Title: Rattus norvegicus Popdc1 – Popeye domain-containing protein 1

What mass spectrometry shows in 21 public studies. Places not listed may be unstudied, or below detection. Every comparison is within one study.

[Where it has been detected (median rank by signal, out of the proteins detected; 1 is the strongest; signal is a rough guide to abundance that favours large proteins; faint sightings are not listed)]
heart ventricle; rank 800 of 2100 (1 study)
atrial cardiomyocytes; rank 1200 of 4400 (1 study)
heart; rank 1200 of 4100 (10 studies, middle half 970 to 1400)
heart left ventricle; rank 1200 of 3300 (4 studies, 840 to 1300)
cardiomyocytes; rank 1400 of 3500 (4 studies, 860 to 2000)
primitive heart tube; rank 3500 of 7100 (1 study)